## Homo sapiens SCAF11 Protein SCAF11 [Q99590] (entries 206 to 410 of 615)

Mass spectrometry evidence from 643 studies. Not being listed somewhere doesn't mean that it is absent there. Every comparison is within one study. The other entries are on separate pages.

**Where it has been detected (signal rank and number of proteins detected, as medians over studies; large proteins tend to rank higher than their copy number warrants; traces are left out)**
  fibroblasts [no. 2800 of 7300 (3 studies, 2500 to 3300)]
  PC-3 cells [no. 2800 of 6900 (7 studies, 1100 to 4600)]
  HEK293 cells [no. 2800 of 7100 (32 studies, middle half 2200 to 3800)]
  cardiac endothelial cells [no. 3100 of 8400 (1 study)]
  HEK293 Flp-In cells [no. 3100 of 8400 (1 study)]
  dermal microvascular endothelial cells [no. 2700 of 6700 (2 studies, 2000 to 3500)]
  cervical squamous cell carcinoma cells [no. 2700 of 6300 (1 study)]
  liver sinusoidal endothelial cells [no. 2800 of 6800 (1 study)]
  HCCLM3 cells [no. 2600 of 5800 (1 study)]
  iPSC-derived cardiac cells [no. 2800 of 6800 (1 study)]
  EA.hy926 cells [no. 3000 of 7900 (2 studies, 2700 to 3300)]
  Panc 10.05 cells [no. 2500 of 5500 (1 study)]
  tonsil [no. 2400 of 5000 (1 study)]
  VCaP cells [no. 2700 of 6300 (2 studies, 2000 to 3400)]
  osteoblasts [no. 2900 of 7100 (1 study)]
  low-grade serous ovarian cancer cells [no. 2000 of 3400 (1 study)]
  KM12 cells [no. 2800 of 6700 (1 study)]
  A549 cells (Homo sapiens with Influenza A virus) [no. 2900 of 7100 (4 studies, 700 to 3300)]
  lung [no. 3400 of 9800 (2 studies, 2800 to 4000)]
  OVCAR-3 cells [no. 3200 of 8700 (2 studies, 2300 to 4100)]
  HUVEC-CS cells [no. 2700 of 5900 (1 study)]
  iPS cells [no. 2900 of 7100 (2 studies, 2500 to 3400)]
  ERα-CALUX cells [no. 2400 of 4700 (1 study)]
  MFM223 and MDA-MB-231 cells [no. 2900 of 6900 (1 study)]
  U1 cells (Homo sapiens with Human immunodeficiency virus 1) [no. 2800 of 6400 (1 study)]
  RPMI-8226 cells [no. 2700 of 6200 (2 studies, 1700 to 3700)]
  TEX cells [no. 2900 of 6800 (1 study)]
  valve interstitial cells [no. 3000 of 7600 (1 study)]
  A-498 cells [no. 3000 of 7400 (1 study)]
  MDA-MB-468 cells [no. 2900 of 6700 (3 studies, 2600 to 2900)]
  HCT116 cells [no. 2800 of 6500 (18 studies, middle half 2300 to 3300)]
  iPSC-derived cardiomyocytes [no. 2800 of 6500 (3 studies, 2700 to 3900)]
  fibroblasts (Homo sapiens with human cytomegalovirus) [no. 2900 of 6600 (1 study)]
  prostate tumor orthograft (Homo sapiens with Mus musculus) [no. 1900 of 3000 (1 study)]
  MV4-11 cells [no. 2800 of 6300 (6 studies, 880 to 4700)]
  HPB-ALL cells [no. 2000 of 3200 (1 study)]
  KM12C cells [no. 2900 of 6800 (1 study)]
  induced pluripotent stem cells [no. 3100 of 7700 (13 studies, middle half 2400 to 3600)]
  D283 Med cells [no. 3500 of 9600 (1 study)]
  urothelial cells (Homo sapiens with BK polyomavirus) [no. 3100 of 7500 (1 study)]
  memory T cells [no. 2700 of 5500 (1 study)]
  intermediate monocytes [no. 2300 of 4100 (1 study)]
  pancreatic cancer cells [no. 2900 of 6300 (3 studies, 110 to 3200)]
  NLF cells [no. 2200 of 3600 (1 study)]
  KM12SM cells [no. 3000 of 6700 (1 study)]
  OE33 cells [no. 2500 of 4600 (2 studies, 1300 to 3600)]
  imBMEP-A cells [no. 2200 of 3500 (1 study)]
  hESC-derived organoids [no. 3100 of 7200 (1 study)]
  urothelial tumor cells [no. 2200 of 3700 (1 study)]
  Flp-In 293 cells [no. 3200 of 7700 (1 study)]
  colorectal tumor [no. 3300 of 8000 (2 studies, 1100 to 5500)]
  NB1 cells [no. 3300 of 8300 (2 studies, 1900 to 4800)]
  iPSC-derived astrocytes (Homo sapiens with JC polyomavirus) [no. 3200 of 7600 (1 study)]
  bone marrow plasma cells [no. 2600 of 4900 (2 studies, 2500 to 2700)]
  SKOV3-IP1 cells [no. 2900 of 6300 (1 study)]
  A549 cells (Homo sapiens with Influenza B virus) [no. 2700 of 5300 (1 study)]
  glioma stem cells [no. 3400 of 8500 (2 studies, 3200 to 3600)]
  SK-OV-3 cells [no. 2400 of 4400 (2 studies, 1600 to 3200)]
  HepG2 cells [no. 3100 of 7000 (16 studies, middle half 2500 to 3900)]
  OECM-1 cells [no. 3000 of 6700 (1 study)]
  pancreas [no. 2900 of 6200 (1 study)]
  SW480 cells [no. 3100 of 6900 (7 studies, 2000 to 3900)]
  H460 cells [no. 3000 of 6500 (1 study)]
  Hs 578T cells [no. 2800 of 5600 (2 studies, 2400 to 3300)]
  Mast97 cells [no. 3500 of 8700 (1 study)]
  PNT1A cells [no. 2800 of 5300 (1 study)]
  urothelial cells [no. 3300 of 7500 (1 study)]
  T24 cells [no. 3300 of 7700 (2 studies, 1800 to 4800)]
  RH36 cells [no. 2500 of 4300 (1 study)]
  Ramos cells [no. 2900 of 5500 (4 studies, 2200 to 3900)]
  fibroblasts (Homo sapiens with Murine respirovirus) [no. 3300 of 7300 (1 study)]
  bronchial epithelial cells [no. 2800 of 5500 (1 study)]
  pancreatic tumor [no. 3500 of 8200 (2 studies, 2400 to 4600)]
  HFFF2 cells [no. 3200 of 6700 (1 study)]
  SK-N-BE(2) cells [no. 2900 of 5600 (1 study)]
  T47D cells [no. 2900 of 5600 (3 studies, 2000 to 2900)]
  leukemic stem/progenitor cells [no. 3400 of 7800 (1 study)]
  naive T cells [no. 2900 of 5400 (1 study)]
  T-REx-293 cells [no. 3300 of 7100 (2 studies, 3000 to 3500)]
  neural progenitor cells [no. 3300 of 7300 (3 studies, 2200 to 3400)]
  SCaBER cells [no. 2900 of 5400 (1 study)]
  HAP1 cells [no. 3300 of 7100 (11 studies, middle half 1600 to 3900)]
  renal proximal tubular epithelial cells (Homo sapiens with BK polyomavirus) [no. 3400 of 7500 (1 study)]
  SH-SY5Y cells [no. 3600 of 8400 (9 studies, middle half 2900 to 3800)]
  BxPC-3 cells [no. 2300 of 3400 (2 studies)]
  mobilized peripheral blood CD34+ cells [no. 3600 of 8300 (1 study)]
  proximal tubular epithelial cells [no. 3100 of 6400 (1 study)]
  BE(2)-C cells [no. 3400 of 7400 (1 study)]
  C-28/I2 cells [no. 2500 of 3800 (1 study)]
  SK-N-BE(2) cells (Homo sapiens with Human alphaherpesvirus 3) [no. 3000 of 5600 (1 study)]
  CD34+ bone marrow cells [no. 2600 of 4100 (1 study)]
  SK-MEL-28 cells [no. 4200 of 11000 (1 study)]
  RD cells [no. 3500 of 7700 (2 studies, 2500 to 4500)]
  SKM-1 cells [no. 3100 of 6000 (1 study)]
  CHME3 cells [no. 2500 of 3800 (1 study)]
  astrocytes (Homo sapiens with Human immunodeficiency virus 1 with Severe acute respiratory syndrome coronavirus 2) [no. 3000 of 5600 (1 study)]
  renal proximal tubular epithelial cells [no. 3500 of 7500 (1 study)]
  choroid plexus organoids [no. 3200 of 6300 (1 study)]
  colon organoids [no. 3500 of 7500 (1 study)]
  HMy2.C1R cells [no. 3600 of 7700 (1 study)]
  NCI-H292 cells [no. 3200 of 6000 (1 study)]
  pancreatic stellate cells [no. 2700 of 4200 (1 study)]
  HT-29 cells [no. 3700 of 8300 (4 studies, 980 to 5200)]
  HUVEC [no. 3800 of 8500 (3 studies, 2400 to 4100)]
  pericytes (Homo sapiens with Severe acute respiratory syndrome coronavirus 2) [no. 3400 of 6500 (1 study)]
  metastatic pancreatic ductal adenocarcinoma tumor [no. 3500 of 7000 (1 study)]
  cancer-associated fibroblasts [no. 3300 of 6400 (1 study)]
  bronchial epithelial cells (Homo sapiens with Severe acute respiratory syndrome coronavirus 2) [no. 3100 of 5400 (1 study)]
  IGROV1 cells [no. 3000 of 5200 (1 study)]
  liver [no. 3200 of 5800 (4 studies, 2600 to 3800)]
  NBL-S cells [no. 2600 of 3900 (1 study)]
  QBI-293 cells [no. 3500 of 7000 (1 study)]
  lung adenocarcinoma cells [no. 3600 of 7100 (2 studies, 1200 to 6000)]
  trophectoderm-like cells [no. 4000 of 8600 (1 study)]
  RPTEC/TERT1 cells [no. 2700 of 4000 (1 study)]
  keratinocytes [no. 2800 of 4400 (2 studies, 2400 to 3200)]
  bronchial epithelial cells (Homo sapiens with Severe acute respiratory syndrome-related coronavirus) [no. 3200 of 5400 (1 study)]
  hepatic stellate cells [no. 3500 of 6400 (1 study)]
  143B cells [no. 2900 of 4500 (1 study)]
  SK-N-SH cells (Homo sapiens with Severe acute respiratory syndrome coronavirus 2) [no. 2900 of 4600 (1 study)]
  astrocytes (Homo sapiens with Severe acute respiratory syndrome coronavirus 2) [no. 3200 of 5600 (1 study)]
  HBEC3-KT cells [no. 3000 of 4600 (1 study)]
  MCF10A cells [no. 3700 of 7200 (5 studies, 2900 to 4400)]
  SK-MEL-239 cells [no. 3000 of 4700 (1 study)]
  CD8+ CAR-T cells [no. 3500 of 6400 (1 study)]
  trophoblast stem cells [no. 2900 of 4400 (1 study)]
  cerebral organoids [no. 3500 of 6500 (2 studies, 2500 to 4600)]
  brain organoids (Homo sapiens with Oropouche virus) [no. 3200 of 5200 (1 study)]
  GAMG cells [no. 3700 of 7000 (2 studies, 3300 to 4000)]
  lentoid bodies [no. 4100 of 8700 (1 study)]
  iPSC-derived myoblasts [no. 3300 of 5700 (1 study)]
  lymphoma cell lines [no. 4200 of 9100 (1 study)]
  pericytes (Homo sapiens with Human immunodeficiency virus 1 with Severe acute respiratory syndrome coronavirus 2) [no. 3600 of 6500 (1 study)]
  EBC-1 cells [no. 3700 of 7100 (1 study)]
  MEG-01 cells [no. 3800 of 7300 (2 studies)]
  A673 cells [no. 3400 of 5900 (2 studies, 3200 to 3600)]
  NT2-D1 cells [no. 3100 of 4800 (1 study)]
  HFFF2 cells (Homo sapiens with Human betaherpesvirus 5) [no. 3700 of 6800 (1 study)]
  MAST109 cells [no. 4200 of 8700 (1 study)]
  DU145 cells [no. 3600 of 6200 (2 studies, 3300 to 3900)]
  EGI-1 cells [no. 3500 of 5800 (1 study)]
  hepatocytes [no. 3300 of 5200 (2 studies, 3100 to 3400)]
  iPSC-derived cardiomyocyte differentiation culture [no. 3000 of 4400 (1 study)]
  Huh7 xenograft tumor (Homo sapiens with Mus musculus) [no. 3000 of 4400 (1 study)]
  KCNR cells [no. 4300 of 8700 (1 study)]
  SW1463 cells [no. 4200 of 8600 (1 study)]
  granulosa cells [no. 3300 of 5200 (2 studies, 3100 to 3500)]
  esophagus [no. 3600 of 6000 (1 study)]
  HEL cells [no. 3400 of 5500 (1 study)]
  retinal pigment epithelium [no. 3900 of 7100 (1 study)]
  prostate cancer cells [no. 3900 of 7100 (3 studies, 1200 to 4000)]
  endothelial colony forming cells [no. 4200 of 8300 (1 study)]
  ovarian tumor [no. 4000 of 7300 (3 studies, 3200 to 4800)]
  A375R cells [no. 3500 of 5600 (1 study)]
  BT-474 cells [no. 3600 of 5800 (4 studies, 1900 to 4200)]
  pluripotent stem cells [no. 3500 of 5600 (1 study)]
  astrocytes [no. 3500 of 5600 (1 study)]
  LP-1 cells [no. 4200 of 8100 (1 study)]
  dermal fibroblasts [no. 3700 of 6200 (4 studies, 680 to 5800)]
  COR-L24 cells [no. 4400 of 8500 (1 study)]
  A2780 cells [no. 4100 of 7600 (2 studies, 2900 to 5400)]
  skin tumor [no. 3900 of 6500 (1 study)]
  medulloblastoma [no. 4200 of 7700 (2 studies, 3900 to 4600)]
  U-87 MG cells [no. 4300 of 7900 (2 studies, 3500 to 5100)]
  DKFZ-BT66 cells [no. 3700 of 5700 (1 study)]
  pericytes [no. 4000 of 6500 (1 study)]
  iPSC-derived macrophages [no. 4200 of 7200 (2 studies, 3500 to 5000)]
  HFF-1 cells [no. 4200 of 7200 (2 studies, 3700 to 4700)]
  low-grade serous ovarian carcinoma cell lines [no. 3700 of 5500 (1 study)]
  LPS141 cells [no. 4100 of 6600 (1 study)]
  medulloblastoma tumor [no. 4600 of 8300 (1 study)]
  DKFZ-BT40 cells [no. 3800 of 5600 (1 study)]
  colon cancer cells [no. 4000 of 6100 (1 study)]
  prostate cancer organoids [no. 4300 of 7100 (1 study)]
  liver spheroids [no. 4000 of 5900 (1 study)]
  iPSC-derived midbrain progenitor cells [no. 4300 of 6700 (1 study)]
  LNCaP cells [no. 4200 of 6300 (5 studies, 1900 to 4300)]
  midbrain organoids [no. 4200 of 6300 (1 study)]
  kidney [no. 4300 of 6400 (1 study)]
  cholangiocytes [no. 4700 of 7500 (1 study)]
  articular chondrocytes [no. 4800 of 7200 (1 study)]
  SK-MEL-2 cells [no. 4600 of 6600 (1 study)]
  patient-derived tumoroids [no. 4600 of 6600 (1 study)]
  head and neck squamous cell carcinoma tumor [no. 5500 of 9200 (1 study)]
  SaOS-2 cells [no. 4900 of 7000 (1 study)]
  NCI-H660 cells [no. 5700 of 9500 (1 study)]
  microglia [no. 5000 of 7200 (1 study)]
  melanoma cells [no. 5000 of 7400 (1 study)]

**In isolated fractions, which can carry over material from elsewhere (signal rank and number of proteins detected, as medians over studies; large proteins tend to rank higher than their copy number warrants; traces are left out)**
  Huh7 cells, nucleus [no. 160 of 4200 (1 study)]
  HAP1 cells, nucleus [no. 390 of 2400 (1 study)]
  HEK293F cells, nucleus [no. 570 of 5100 (1 study)]
  RPE1 cells, chromatin [no. 600 of 4600 (1 study)]
  fibroblasts, nucleus [no. 780 of 6600 (1 study)]
  fibroblasts, nucleus (Homo sapiens with Murine respirovirus) [no. 820 of 6600 (1 study)]
  K562 cells, NP-40-soluble fraction [no. 770 of 5400 (1 study)]
  HEK293 cells, chromatin [no. 710 of 4500 (1 study)]
  KBM-7 cells, chromatin [no. 660 of 3200 (1 study)]
  U2OS cells, chromatin [no. 790 of 3600 (2 studies, 750 to 830)]
  HBEC34-KT cells, culture medium [no. 970 of 5000 (1 study)]
  HEK293T cells, microsomes [no. 1200 of 6400 (1 study)]
  SU-DHL-5 cells, chromatin [no. 880 of 3400 (1 study)]
  HEK293 cells, Sarkosyl-soluble fraction [no. 880 of 3300 (1 study)]
  BLaER1 cells, chromatin [no. 1400 of 4800 (1 study)]
  naive pluripotent stem cells, chromatin [no. 1600 of 5600 (1 study)]

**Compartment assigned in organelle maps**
  nucleus [U2OS cells, NCI-H1568 cells, NCI-H2009 cells, Flp-In 293 cells, liver, HEK293 cells, SGBS preadipocytes, THP-1 cells]